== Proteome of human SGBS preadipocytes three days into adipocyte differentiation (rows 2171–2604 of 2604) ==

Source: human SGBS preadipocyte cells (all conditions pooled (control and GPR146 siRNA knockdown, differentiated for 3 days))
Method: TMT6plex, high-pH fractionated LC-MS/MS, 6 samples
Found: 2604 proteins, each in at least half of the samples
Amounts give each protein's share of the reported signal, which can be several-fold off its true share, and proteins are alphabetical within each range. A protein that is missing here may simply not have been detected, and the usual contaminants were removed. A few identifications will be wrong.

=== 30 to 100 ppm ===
AP2-associated protein kinase 1 (AAK1) [Q2M2I8]; Palmitoyl-protein thioesterase ABHD10, mitochondrial (ABHD10) [Q9NUJ1]; Active breakpoint cluster region-related protein (ABR) [Q12979]; Disintegrin and metalloproteinase domain-containing protein 9 (ADAM9) [Q13443]; Arf-GAP domain and FG repeat-containing protein 1 (AGFG1) [P52594]; Acidic leucine-rich nuclear phosphoprotein 32 family member A (ANP32A) [P39687]; AP-1 complex subunit sigma-1A (AP1S1) [P61966]; AP-3 complex subunit mu-1 (AP3M1) [Q9Y2T2]; E3 ubiquitin-protein ligase ARIH1 (ARIH1) [Q9Y4X5]; Armadillo repeat-containing protein 1 (ARMC1) [Q9NVT9]; Actin-related protein 2/3 complex subunit 1A (ARPC1A) [Q92747]; Arf-GAP with SH3 domain, ANK repeat and PH domain-containing protein 1 (ASAP1) [Q9ULH1]; Activating signal cointegrator 1 complex subunit 2 (ASCC2) [Q9H1I8]; Cysteine protease ATG4B (ATG4B) [Q9Y4P1]; Phospholipid-transporting ATPase IG (ATP11C) [Q8NB49]; Sodium/potassium-transporting ATPase subunit beta-1 (ATP1B1) [P05026]; Plasma membrane calcium-transporting ATPase 1 (ATP2B1) [P20020]; Calcium-transporting ATPase type 2C member 1 (ATP2C1) [P98194]; 2-oxoisovalerate dehydrogenase subunit alpha, mitochondrial (BCKDHA) [P12694]; BH3-interacting domain death agonist (BID) [P55957]; Ribosome biogenesis protein BOP1 (BOP1) [Q14137]; BSD domain-containing protein 1 (BSDC1) [Q9NW68]; Mitotic checkpoint protein BUB3 (BUB3) [O43684]; Complement C1r subcomponent (C1R) [P00736]; Probable cysteine--tRNA ligase, mitochondrial (CARS2) [Q9HA77]; Peripheral plasma membrane protein CASK (CASK) [O14936].
Cystathionine beta-synthase-like protein (CBSL) [P0DN79]; CD2-associated protein (CD2AP) [Q9Y5K6]; Cadherin-11 (CDH11) [P55287]; Cyclin-dependent kinase 11B (CDK11B) [P21127]; Cyclin-dependent kinase inhibitor 2A (CDKN2A) [P42771]; Cyclin-dependent kinase 4 inhibitor C (CDKN2C) [P42773]; Phosphatidate cytidylyltransferase 2 (CDS2) [O95674]; Mitochondrial intermembrane space import and assembly protein 40 (CHCHD4) [Q8N4Q1]; H(+)/Cl(-) exchange transporter 7 (CLCN7) [P51798]; CXADR-like membrane protein (CLMP) [Q9H6B4]; Bis(monoacylglycero)phosphate synthase CLN5 (CLN5) [O75503]; Putative lipid scramblase CLPTM1 (CLPTM1) [O96005]; COX assembly mitochondrial protein 2 homolog (CMC2) [Q9NRP2]; Protein canopy homolog 3 (CNPY3) [Q9BT09]; Protein canopy homolog 4 (CNPY4) [Q8N129]; Bifunctional coenzyme A synthase (COASY) [Q13057]; Conserved oligomeric Golgi complex subunit 6 (COG6) [Q9Y2V7]; COMM domain-containing protein 1 (COMMD1) [Q8N668]; Coatomer subunit gamma-2 (COPG2) [Q9UBF2]; Coordinator of PRMT5 and differentiation stimulator (COPRS) [Q9NQ92]; Coatomer subunit zeta-2 (COPZ2) [Q9P299]; Ubiquinone biosynthesis protein COQ9, mitochondrial (COQ9) [O75208]; Carboxypeptidase D (CPD) [O75976]; Casein kinase II subunit alpha' (CSNK2A2) [P19784]; Cullin-2 (CUL2) [Q13617]; Dolichyl-diphosphooligosaccharide--protein glycosyltransferase subunit DAD1 (DAD1) [P61803].
DCN1-like protein 1 (DCUN1D1) [Q96GG9]; Discoidin domain-containing receptor 2 (DDR2) [Q16832]; ATP-dependent RNA helicase DDX24 (DDX24) [Q9GZR7]; ATP-dependent RNA helicase DDX39A (DDX39A) [O00148]; ATP-dependent RNA helicase DDX54 (DDX54) [Q8TDD1]; Derlin-1 (DERL1) [Q9BUN8]; Dehydrogenase/reductase SDR family member 7 (DHRS7) [Q9Y394]; Endoribonuclease Dicer (DICER1) [Q9UPY3]; Deoxyhypusine hydroxylase (DOHH) [Q9BU89]; Dystonin (DST) [Q03001]; Elongation factor-like GTPase 1 (EFL1) [Q7Z2Z2]; Translation initiation factor eIF2B subunit epsilon (EIF2B5) [Q13144]; Eukaryotic translation initiation factor 2D (EIF2D) [P41214]; Ephrin type-A receptor 4 (EPHA4) [P54764]; Exocyst complex component 6B (EXOC6B) [Q9Y2D4]; Filamin-binding LIM protein 1 (FBLIM1) [Q8WUP2]; Fibrillin-2 (FBN2) [P35556]; Ferrochelatase, mitochondrial (FECH) [P22830]; Glutaryl-CoA dehydrogenase, mitochondrial (GCDH) [Q92947]; Glutamine--fructose-6-phosphate aminotransferase [isomerizing] 2 (GFPT2) [O94808]; Golgi-associated plant pathogenesis-related protein 1 (GLIPR2) [Q9H4G4]; Guanine nucleotide-binding protein G(i) subunit alpha-1 (GNAI1) [P63096]; Guanine nucleotide-binding protein G(I)/G(S)/G(T) subunit beta-1 (GNB1) [P62873]; Golgi reassembly-stacking protein 2 (GORASP2) [Q9H8Y8]; Transmembrane glycoprotein NMB (GPNMB) [Q14956]; Growth factor receptor-bound protein 2 (GRB2) [P62993].
Glycogen synthase kinase-3 beta (GSK3B) [P49841]; Histone H1.3 (H1-3) [P16402]; Histone H1.4 (H1-4) [P10412]; Histone H2A type 2-B (H2AC21) [Q8IUE6]; Intracellular hyaluronan-binding protein 4 (HABP4) [Q5JVS0]; Hyaluronan and proteoglycan link protein 1 (HAPLN1) [P10915]; 5'-deoxynucleotidase HDDC2 (HDDC2) [Q7Z4H3]; Heterogeneous nuclear ribonucleoprotein L-like (HNRNPLL) [Q8WVV9]; Heat shock-related 70 kDa protein 2 (HSPA2) [P54652]; Heat shock 70 kDa protein 4L (HSPA4L) [O95757]; Putative hydroxypyruvate isomerase (HYI) [Q5T013]; Huntingtin-interacting protein K (HYPK) [Q9NX55]; Isocitrate dehydrogenase [NAD] subunit beta, mitochondrial (IDH3B) [O43837]; Insulin-like growth factor-binding protein 5 (IGFBP5) [P24593]; Insulin-like growth factor-binding protein 7 (IGFBP7) [Q16270]; Inositol 1,4,5-trisphosphate-gated calcium channel ITPR2 (ITPR2) [Q14571]; Importin subunit alpha-5 (KPNA1) [P52294]; Endoribonuclease LACTB2 (LACTB2) [Q53H82]; Ragulator complex protein LAMTOR2 (LAMTOR2) [Q9Y2Q5]; LanC-like protein 2 (LANCL2) [Q9NS86]; Lysophosphatidylcholine acyltransferase 2 (LPCAT2) [Q7L5N7]; Leupaxin (LPXN) [O60711]; Leucine-rich repeat flightless-interacting protein 2 (LRRFIP2) [Q9Y608]; Latexin (LXN) [Q9BS40]; Acyl-protein thioesterase 2 (LYPLA2) [O95372]; Dolichyl-diphosphooligosaccharide--protein glycosyltransferase subunit MAGT1 (MAGT1) [Q9H0U3].
Alpha-mannosidase 2 (MAN2A1) [Q16706]; Dual specificity mitogen-activated protein kinase kinase 4 (MAP2K4) [P45985]; Mitogen-activated protein kinase 14 (MAPK14) [Q16539]; S-adenosylmethionine synthase isoform type-1 (MAT1A) [Q00266]; Mini-chromosome maintenance complex-binding protein (MCMBP) [Q9BTE3]; NAD-dependent malic enzyme, mitochondrial (ME2) [P23368]; Mitochondrial fission factor (MFF) [Q9GZY8]; MOB-like protein phocein (MOB4) [Q9Y3A3]; Motile sperm domain-containing protein 2 (MOSPD2) [Q8NHP6]; 3-mercaptopyruvate sulfurtransferase (MPST) [P25325]; Large ribosomal subunit protein uL14m (MRPL14) [Q6P1L8]; Large ribosomal subunit protein mL40 (MRPL40) [Q9NQ50]; Large ribosomal subunit protein mL50 (MRPL50) [Q8N5N7]; Small ribosomal subunit protein uS11m (MRPS11) [P82912]; Small ribosomal subunit protein uS2m (MRPS2) [Q9Y399]; Small ribosomal subunit protein mS25 (MRPS25) [P82663]; Translation initiation factor IF-2, mitochondrial (MTIF2) [P46199]; Mitochondrial transcription rescue factor 1 (MTRES1) [Q9P0P8]; Metaxin-2 (MTX2) [O75431]; MYG1 exonuclease (MYG1) [Q9HB07]; Alpha-N-acetylglucosaminidase (NAGLU) [P54802]; Protein NDRG3 (NDRG3) [Q9UGV2]; Ribosome quality control complex subunit NEMF (NEMF) [O60524]; Nuclear factor NF-kappa-B p105 subunit (NFKB1) [P19838]; Nucleoside diphosphate kinase A (NME1) [P15531]; Nucleolar protein 3 (NOL3) [O60936].
5'-nucleotidase domain-containing protein 2 (NT5DC2) [Q9H857]; N-terminal Xaa-Pro-Lys N-methyltransferase 1 (NTMT1) [Q9BV86]; NudC domain-containing protein 1 (NUDCD1) [Q96RS6]; Diphosphoinositol polyphosphate phosphohydrolase 2 (NUDT4) [Q9NZJ9]; Nucleoredoxin (NXN) [Q6DKJ4]; 2'-5'-oligoadenylate synthase 3 (OAS3) [Q9Y6K5]; Oxidation resistance protein 1 (OXR1) [Q8N573]; Poly(A)-specific ribonuclease PARN (PARN) [O95453]; Protein PBDC1 (PBDC1) [Q9BVG4]; Propionyl-CoA carboxylase beta chain, mitochondrial (PCCB) [P05166]; GPI ethanolamine phosphate transferase 2, catalytic subunit (PIGG) [Q5H8A4]; Cytosolic phospholipase A2 (PLA2G4A) [P47712]; Phosphomevalonate kinase (PMVK) [Q15126]; GDP-fucose protein O-fucosyltransferase 1 (POFUT1) [Q9H488]; DNA-directed RNA polymerase II subunit RPB3 (POLR2C) [P19387]; POTE ankyrin domain family member F (POTEF) [A5A3E0]; Protein phosphatase 1G (PPM1G) [O15355]; Serine/threonine-protein phosphatase 6 catalytic subunit (PPP6C) [O00743]; Polyglutamine-binding protein 1 (PQBP1) [O60828]; Proline-rich protein PRCC (PRCC) [Q92733]; Protein kinase C delta type (PRKCD) [Q05655]; U4/U6 small nuclear ribonucleoprotein Prp4 (PRPF4) [O43172]; Polypyrimidine tract-binding protein 3 (PTBP3) [O95758]; Phosphatidylinositol 3,4,5-trisphosphate 3-phosphatase and dual-specificity protein phosphatase PTEN (PTEN) [P60484]; Protein-tyrosine kinase 2-beta (PTK2B) [Q14289]; Tyrosine-protein phosphatase non-receptor type 12 (PTPN12) [Q05209].
Tyrosine-protein phosphatase non-receptor type 23 (PTPN23) [Q9H3S7]; Peptidyl-tRNA hydrolase 2, mitochondrial (PTRH2) [Q9Y3E5]; Apoptosis-associated speck-like protein containing a CARD (PYCARD) [Q9ULZ3]; Pyrroline-5-carboxylate reductase 1, mitochondrial (PYCR1) [P32322]; Uncharacterized protein FLJ45252 (Q6ZSR9); Rab GTPase-binding effector protein 1 (RABEP1) [Q15276]; Double-strand-break repair protein rad21 homolog (RAD21) [O60216]; Ras-related protein Rap-1A (RAP1A) [P62834]; Ras GTPase-activating protein 1 (RASA1) [P20936]; Serine hydrolase RBBP9 (RBBP9) [O75884]; Regulator of chromosome condensation (RCC1) [P18754]; Reticulophagy regulator 2 (RETREG2) [Q8NC44]; Rho-related GTP-binding protein RhoB (RHOB) [P62745]; RILP-like protein 1 (RILPL1) [Q5EBL4]; RAD50-interacting protein 1 (RINT1) [Q6NUQ1]; E3 ubiquitin-protein ligase RNF114 (RNF114) [Q9Y508]; E3 ubiquitin-protein ligase RNF14 (RNF14) [Q9UBS8]; Replication protein A 70 kDa DNA-binding subunit (RPA1) [P27694]; Large ribosomal subunit protein uL13 (RPL13A) [P40429]; Ribonuclease P protein subunit p30 (RPP30) [P78346]; Small ribosomal subunit protein uS8 (RPS15A) [P62244]; Small COPII coat GTPase SAR1B (SAR1B) [Q9Y6B6]; Secernin-2 (SCRN2) [Q96FV2]; Selenoprotein F (SELENOF) [O60613]; Selenide, water dikinase 1 (SEPHS1) [P49903]; Serpin B9 (SERPINB9) [P50453].
SH3 and PX domain-containing protein 2A (SH3PXD2A) [Q5TCZ1]; Shiftless antiviral inhibitor of ribosomal frameshifting protein (SHFL) [Q9NUL5]; Long-chain fatty acid transport protein 3 (SLC27A3) [Q5K4L6]; Solute carrier family 38 member 10 (SLC38A10) [Q9HBR0]; Sodium/hydrogen exchanger 1 (SLC9A1) [P19634]; SAFB-like transcription modulator (SLTM) [Q9NWH9]; U1 small nuclear ribonucleoprotein C (SNRPC) [P09234]; Sorting nexin-18 (SNX18) [Q96RF0]; Sorting nexin-27 (SNX27) [Q96L92]; Protein spinster homolog 1 (SPNS1) [Q9H2V7]; Serine/arginine-rich splicing factor 9 (SRSF9) [Q13242]; Stromal interaction molecule 1 (STIM1) [Q13586]; Stimulator of interferon genes protein (STING1) [Q86WV6]; Stonin-1 (STON1) [Q9Y6Q2]; Striatin-interacting protein 1 (STRIP1) [Q5VSL9]; Syntaxin-18 (STX18) [Q9P2W9]; Syntaxin-binding protein 1 (STXBP1) [P61764]; Antigen peptide transporter 2 (TAP2) [Q03519]; Tubulin-specific chaperone D (TBCD) [Q9BTW9]; Tubulin-specific chaperone E (TBCE) [Q15813]; F-box-like/WD repeat-containing protein TBL1XR1 (TBL1XR1) [Q9BZK7]; Transducin beta-like protein 3 (TBL3) [Q12788]; Mitochondrial import inner membrane translocase subunit Tim10 (TIMM10) [P62072]; Tight junction-associated protein 1 (TJAP1) [Q5JTD0]; Triokinase/FMN cyclase (TKFC) [Q3LXA3]; Toll-like receptor 9 (TLR9) [Q9NR96].
Transmembrane 9 superfamily member 1 (TM9SF1) [O15321]; Transmembrane 9 superfamily member 4 (TM9SF4) [Q92544]; Transmembrane protein 106B (TMEM106B) [Q9NUM4]; Transmembrane protein 214 (TMEM214) [Q6NUQ4]; Tropomodulin-2 (TMOD2) [Q9NZR1]; Tensin-2 (TNS2) [Q63HR2]; Mitochondrial import receptor subunit TOM6 homolog (TOMM6) [Q96B49]; E3 ubiquitin-protein ligase TRIM21 (TRIM21) [P19474]; Thyroid receptor-interacting protein 6 (TRIP6) [Q15654]; Multifunctional methyltransferase subunit TRM112-like protein (TRMT112) [Q9UI30]; Translin-associated protein X (TSNAX) [Q99598]; Tubulin gamma-1 chain (TUBG1) [P23258]; Thioredoxin, mitochondrial (TXN2) [Q99757]; Ubiquitin-like modifier-activating enzyme 7 (UBA7) [P41226]; Ubiquitin-associated protein 1 (UBAP1) [Q9NZ09]; Ubiquitin/ISG15-conjugating enzyme E2 L6 (UBE2L6) [O14933]; Ubiquitin-protein ligase E3A (UBE3A) [Q05086]; Ubiquitin-like domain-containing CTD phosphatase 1 (UBLCP1) [Q8WVY7]; Ubiquitin carboxyl-terminal hydrolase 15 (USP15) [Q9Y4E8]; Ubiquitin carboxyl-terminal hydrolase 39 (USP39) [Q53GS9]; Vacuolar protein sorting-associated protein 28 homolog (VPS28) [Q9UK41]; Vesicle transport through interaction with t-SNAREs homolog 1B (VTI1B) [Q9UEU0]; WASH complex subunit 2C (WASHC2C) [Q9Y4E1]; WASH complex subunit 3 (WASHC3) [Q9Y3C0]; Exportin-4 (XPO4) [Q9C0E2]; Transcriptional coactivator YAP1 (YAP1) [P46937].
Protein YIPF5 (YIPF5) [Q969M3]; Zinc finger CCCH-type antiviral protein 1 (ZC3HAV1) [Q7Z2W4]; Zinc finger RNA-binding protein (ZFR) [Q96KR1].

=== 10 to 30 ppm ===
ATP-binding cassette sub-family F member 3 (ABCF3) [Q9NUQ8]; Acyl-coenzyme A thioesterase 8 (ACOT8) [O14734]; Glycogen debranching enzyme (AGL) [P35573]; Chitobiosyldiphosphodolichol beta-mannosyltransferase (ALG1) [Q9BT22]; Dolichyl-phosphate beta-glucosyltransferase (ALG5) [Q9Y673]; Amyloid beta A4 precursor protein-binding family B member 1-interacting protein (APBB1IP) [Q7Z5R6]; Methylthioribulose-1-phosphate dehydratase (APIP) [Q96GX9]; Rho GTPase-activating protein 35 (ARHGAP35) [Q9NRY4].
ADP-ribosylation factor-like protein 3 (ARL3) [P36405]; Beta-arrestin-1 (ARRB1) [P49407]; Activating signal cointegrator 1 complex subunit 3 (ASCC3) [Q8N3C0]; Arginyl-tRNA--protein transferase 1 (ATE1) [O95260]; Lipid droplet-regulating VLDL assembly factor AUP1 (AUP1) [Q9Y679]; BRISC and BRCA1-A complex member 2 (BABAM2) [Q9NXR7]; UPF0598 protein C8orf82 (C8orf82) [Q6P1X6]; Calpain-5 (CAPN5) [O15484].
Caspase-7 (CASP7) [P55210]; Caspase-8 (CASP8) [Q14790]; Core-binding factor subunit beta (CBFB) [Q13951]; Coiled-coil and C2 domain-containing protein 1B (CC2D1B) [Q5T0F9]; Coiled-coil domain-containing protein 43 (CCDC43) [Q96MW1]; Chromodomain-helicase-DNA-binding protein 4 (CHD4) [Q14839]; Cysteine and histidine-rich domain-containing protein 1 (CHORDC1) [Q9UHD1]; Clustered mitochondria protein homolog (CLUH) [O75153].
CKLF-like MARVEL transmembrane domain-containing protein 6 (CMTM6) [Q9NX76]; Conserved oligomeric Golgi complex subunit 3 (COG3) [Q96JB2]; Conserved oligomeric Golgi complex subunit 8 (COG8) [Q96MW5]; COMM domain-containing protein 8 (COMMD8) [Q9NX08]; COP9 signalosome complex subunit 3 (COPS3) [Q9UNS2]; Cleavage and polyadenylation specificity factor subunit 6 (CPSF6) [Q16630]; Carnitine O-palmitoyltransferase 1, liver isoform (CPT1A) [P50416]; Cystatin-C (CST3) [P01034].
Cleavage stimulation factor subunit 2 tau variant (CSTF2T) [Q9H0L4]; Procathepsin L (CTSL) [P07711]; Dynactin subunit 4 (DCTN4) [Q9UJW0]; Probable ATP-dependent RNA helicase DDX27 (DDX27) [Q96GQ7]; DENN domain-containing protein 4C (DENND4C) [Q5VZ89]; 2-oxoadipate dehydrogenase complex component E1 (DHTKD1) [Q96HY7]; Dynein axonemal assembly factor 5 (DNAAF5) [Q86Y56]; DnaJ homolog subfamily B member 2 (DNAJB2) [P25686].
Dynamin-binding protein (DNMBP) [Q6XZF7]; Protein dpy-30 homolog (DPY30) [Q9C005]; Desmoplakin (DSP) [P15924]; EH domain-binding protein 1-like protein 1 (EHBP1L1) [Q8N3D4]; EH domain-containing protein 4 (EHD4) [Q9H223]; Eukaryotic translation initiation factor 1b (EIF1B) [O60739]; Eukaryotic translation initiation factor 4E-binding protein 2 (EIF4EBP2) [Q13542]; Eukaryotic translation initiation factor 4 gamma 3 (EIF4G3) [O43432].
Echinoderm microtubule-associated protein-like 3 (EML3) [Q32P44]; Exocyst complex component 3 (EXOC3) [O60645]; Protein FAM98B (FAM98B) [Q52LJ0]; Fibulin-1 (FBLN1) [P23142]; Peptidyl-prolyl cis-trans isomerase FKBP8 (FKBP8) [Q14318]; Protein farnesyltransferase/geranylgeranyltransferase type-1 subunit alpha (FNTA) [P49354]; Guanidinoacetate N-methyltransferase (GAMT) [Q14353]; 2-amino-3-ketobutyrate coenzyme A ligase, mitochondrial (GCAT) [O75600].
Glucose-induced degradation protein 8 homolog (GID8) [Q9NWU2]; GRB10-interacting GYF protein 1 (GIGYF1) [O75420]; Guanine nucleotide-binding protein-like 1 (GNL1) [P36915]; Golgin subfamily A member 2 (GOLGA2) [Q08379]; Gremlin-1 (GREM1) [O60565]; Glutathione S-transferase Mu 4 (GSTM4) [Q03013]; Host cell factor 1 (HCFC1) [P51610]; Putative heat shock protein HSP 90-beta 4 (HSP90AB4P) [Q58FF6].
Alpha-L-iduronidase (IDUA) [P35475]; Lysosome-associated membrane glycoprotein 1 (LAMP1) [P11279]; Glutathione S-transferase LANCL1 (LANCL1) [O43813]; Leucine--tRNA ligase, mitochondrial (LARS2) [Q15031]; Leucine-rich repeat-containing protein 17 (LRRC17) [Q8N6Y2]; MAP kinase-activated protein kinase 2 (MAPKAPK2) [P49137]; DNA replication licensing factor MCM3 (MCM3) [P25205]; E3 ubiquitin-protein ligase makorin-2 (MKRN2) [Q9H000].
U3 small nucleolar ribonucleoprotein protein MPP10 (MPHOSPH10) [O00566]; 55 kDa erythrocyte membrane protein (MPP1) [Q00013]; Large ribosomal subunit protein uL15m (MRPL15) [Q9P015]; Large ribosomal subunit protein bL21m (MRPL21) [Q7Z2W9]; Large ribosomal subunit protein mL37 (MRPL37) [Q9BZE1]; Large ribosomal subunit protein mL42 (MRPL42) [Q9Y6G3]; Cytochrome c oxidase subunit 1 (MT-CO1) [P00395]; Serine/threonine-protein kinase mTOR (MTOR) [P42345].
Myosin-14 (MYH14) [Q7Z406]; NGFI-A-binding protein 2 (NAB2) [Q15742]; Arylamine N-acetyltransferase 1 (NAT1) [P18440]; Neuron navigator 1 (NAV1) [Q8NEY1]; Neurochondrin (NCDN) [Q9UBB6]; NADH dehydrogenase [ubiquinone] flavoprotein 3, mitochondrial (NDUFV3) [P56181]; 60S ribosome subunit biogenesis protein NIP7 homolog (NIP7) [Q9Y221]; Nephrin (NPHS1) [O60500].
Ribosyldihydronicotinamide dehydrogenase [quinone] (NQO2) [P16083]; Cytosolic Fe-S cluster assembly factor NUBP2 (NUBP2) [Q9Y5Y2]; Nuclear pore complex protein Nup205 (NUP205) [Q92621]; Nucleoporin Nup37 (NUP37) [Q8NFH4]; Prolyl 3-hydroxylase 2 (P3H2) [Q8IVL5]; Proline-, glutamic acid- and leucine-rich protein 1 (PELP1) [Q8IZL8]; Peroxisomal targeting signal 1 receptor (PEX5) [P50542]; Phytanoyl-CoA dioxygenase domain-containing protein 1 (PHYHD1) [Q5SRE7].
Phosphatidylinositol 3-kinase catalytic subunit type 3 (PIK3C3) [Q8NEB9]; cAMP-dependent protein kinase inhibitor gamma (PKIG) [Q9Y2B9]; Serine/threonine-protein kinase N2 (PKN2) [Q16513]; Phospholipid phosphatase 1 (PLPP1) [O14494]; Plastin-1 (PLS1) [Q14651]; DNA-directed RNA polymerase II subunit RPB1 (POLR2A) [P24928]; DNA-directed RNA polymerase II subunit GRINL1A, isoforms 4/5 (POLR2M) [Q6EEV4]; POTE ankyrin domain family member J (POTEJ) [P0CG39].
Protein phosphatase 1F (PPM1F) [P49593]; Serine/threonine-protein phosphatase 2A catalytic subunit alpha isoform (PPP2CA) [P67775]; Serine/threonine-protein phosphatase 2B catalytic subunit beta isoform (PPP3CB) [P16298]; Serine/threonine-protein phosphatase 4 regulatory subunit 1 (PPP4R1) [Q8TF05]; Guanine nucleotide-exchange factor SEC12 (PREB) [Q9HCU5]; cAMP-dependent protein kinase type II-beta regulatory subunit (PRKAR2B) [P31323]; Receptor-type tyrosine-protein phosphatase F (PTPRF) [P10586]; Glycogen phosphorylase, muscle form (PYGM) [P11217].
KH domain-containing RNA-binding protein QKI (QKI) [Q96PU8]; Transcriptional regulator QRICH1 (QRICH1) [Q2TAL8]; Guanine nucleotide exchange factor MSS4 (RABIF) [P47224]; Rab-like protein 6 (RABL6) [Q3YEC7]; Ras-related protein Ral-B (RALB) [P11234]; Ribulose-phosphate 3-epimerase (RPE) [Q96AT9]; Ribosomal protein eL22-like (RPL22L1) [Q6P5R6]; Small ribosomal subunit protein eS21 (RPS21) [P63220].
Ras-related protein R-Ras (RRAS) [P10301]; Secretory carrier-associated membrane protein 4 (SCAMP4) [Q969E2]; Saccharopine dehydrogenase-like oxidoreductase (SCCPDH) [Q8NBX0]; Serine dehydratase-like (SDSL) [Q96GA7]; Septin-8 (SEPTIN8) [Q92599]; Superkiller complex protein 2 (SKIC2) [Q15477]; Mitochondrial glutamate carrier 1 (SLC25A22) [Q9H936]; Zinc transporter ZIP11 (SLC39A11) [Q8N1S5].
Sodium/calcium exchanger 1 (SLC8A1) [P32418]; Slit homolog 2 protein (SLIT2) [O94813]; SNARE-associated protein Snapin (SNAPIN) [O95295]; Small nuclear ribonucleoprotein E (SNRPE) [P62304]; Vinexin (SORBS3) [O60504]; Sortilin (SORT1) [Q99523]; Sperm-associated antigen 7 (SPAG7) [O75391]; Serine racemase (SRR) [Q9GZT4].
Signal transducer and activator of transcription 5A (STAT5A) [P42229]; Striatin (STRN) [O43815]; Surfeit locus protein 6 (SURF6) [O75683]; Transgelin-3 (TAGLN3) [Q9UI15]; Antigen peptide transporter 1 (TAP1) [Q03518]; TBC1 domain family member 10A (TBC1D10A) [Q9BXI6]; TBC1 domain family member 13 (TBC1D13) [Q9NVG8]; Transmembrane emp24 domain-containing protein 4 (TMED4) [Q7Z7H5].
Transmembrane protein 245 (TMEM245) [Q9H330]; Transmembrane protein 87A (TMEM87A) [Q8NBN3]; TSC22 domain family protein 4 (TSC22D4) [Q9Y3Q8]; Translocator protein (TSPO) [P30536]; Alpha-tocopherol transfer protein-like (TTPAL) [Q9BTX7]; Tubulin-like protein alpha-4B (TUBA4B) [Q9H853]; Ubiquitin-like modifier-activating enzyme 5 (UBA5) [Q9GZZ9]; Ubiquitin-conjugating enzyme E2 L5 (UBE2L5) [A0A1B0GUS4].
Ubiquitin domain-containing protein UBFD1 (UBFD1) [O14562]; Ubiquilin-2 (UBQLN2) [Q9UHD9]; Ubiquitin carboxyl-terminal hydrolase 24 (USP24) [Q9UPU5]; Vacuolar protein sorting-associated protein 4A (VPS4A) [Q9UN37]; WD repeat-containing protein 11 (WDR11) [Q9BZH6]; pre-mRNA 3' end processing protein WDR33 (WDR33) [Q9C0J8]; Protein wntless homolog (WLS) [Q5T9L3]; Xaa-Pro aminopeptidase 3 (XPNPEP3) [Q9NQH7].
Protein YIPF3 (YIPF3) [Q9GZM5]; YLP motif-containing protein 1 (YLPM1) [P49750]; Zinc finger CCCH domain-containing protein 7B (ZC3H7B) [Q9UGR2]; BUB3-interacting and GLEBS motif-containing protein ZNF207 (ZNF207) [O43670]; DBIRD complex subunit ZNF326 (ZNF326) [Q5BKZ1]; Zinc finger protein 638 (ZNF638) [Q14966].

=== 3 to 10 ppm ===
Protein AATF (AATF) [Q9NY61]; Abl interactor 1 (ABI1) [Q8IZP0]; Alcohol dehydrogenase 1C (ADH1C) [P00326]; E3 ubiquitin-protein ligase AMFR (AMFR) [Q9UKV5]; Putative annexin A2-like protein (ANXA2P2) [A6NMY6]; V-type proton ATPase subunit D (ATP6V1D) [Q9Y5K8]; Protein BRICK1 (BRK1) [Q8WUW1]; Calcium/calmodulin-dependent protein kinase type II subunit gamma (CAMK2G) [Q13555]; Cleavage and polyadenylation specificity factor subunit 3 (CPSF3) [Q9UKF6]; Cleavage stimulation factor subunit 2 (CSTF2) [P33240]; C-terminal-binding protein 2 (CTBP2) [P56545]; Docking protein 1 (DOK1) [Q99704]; EH domain-containing protein 3 (EHD3) [Q9NZN3]; Exocyst complex component 5 (EXOC5) [O00471]; Histone H3.3 (H3-3A) [P84243]; Interferon-induced 35 kDa protein (IFI35) [P80217]; Inositol 1,4,5-trisphosphate-gated calcium channel ITPR3 (ITPR3) [Q14573].
Microfibrillar-associated protein 1 (MFAP1) [P55081]; Exosome RNA helicase MTR4 (MTREX) [P42285]; Deubiquitinase OTUD6B (OTUD6B) [Q8N6M0]; Protein mono-ADP-ribosyltransferase PARP14 (PARP14) [Q460N5]; Ras-related protein Rab-11A (RAB11A) [P62491]; Putative ribosomal protein uL10-like (RPLP0P6) [Q8NHW5]; Plasminogen activator inhibitor 2 (SERPINB2) [P05120]; Sorting nexin-4 (SNX4) [O95219]; Transmembrane protein 126A (TMEM126A) [Q9H061]; Thioredoxin domain-containing protein 9 (TXNDC9) [O14530]; Ubiquilin-4 (UBQLN4) [Q9NRR5]; WD repeat-containing protein 3 (WDR3) [Q9UNX4]; Exportin-7 (XPO7) [Q9UIA9].

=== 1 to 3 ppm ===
Heterogeneous nuclear ribonucleoprotein H2 (HNRNPH2) [P55795].